## STUB1 Carboxy terminus of Hsp70-interacting protein in Drosophila melanogaster [Q9XYW6]

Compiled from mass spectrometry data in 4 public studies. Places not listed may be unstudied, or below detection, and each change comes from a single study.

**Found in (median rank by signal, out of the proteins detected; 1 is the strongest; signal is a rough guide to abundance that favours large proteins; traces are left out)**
prepupa  #1900 of 6900 (1 study)
larva  #1700 of 5100 (2 studies, 1700 to 1800)

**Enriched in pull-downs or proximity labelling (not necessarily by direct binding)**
NeutrAvidin pull-downs of biotinylated proteins from fat body of Drosophila melanogaster larvae 6 h after wing imaginal disc ablation | cytosolic V5-TurboID vs lacZ without TurboID | quantified only in cytosolic V5-TurboID (n=3)
NeutrAvidin pull-downs of biotinylated proteins from fat body of non-ablated Drosophila melanogaster larvae, sampled at the 0 h time point | cytosolic V5-TurboID vs lacZ without TurboID | quantified only in cytosolic V5-TurboID (n=3)

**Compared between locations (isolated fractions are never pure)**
Drosophila melanogaster | jump muscle vs flight muscle | 1.4-fold higher (n=2)